# EGM_08988, Leukocyte activation antigen M6, Macaca fascicularis [G7PY34]

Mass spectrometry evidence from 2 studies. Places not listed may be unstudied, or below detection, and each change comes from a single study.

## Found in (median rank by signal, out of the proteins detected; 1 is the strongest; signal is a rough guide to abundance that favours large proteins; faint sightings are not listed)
• liver; no. 670 of 4300 (1 study)
• cerebral cortex; no. 930 of 5300 (1 study)
• spinal cord; no. 1100 of 5200 (1 study)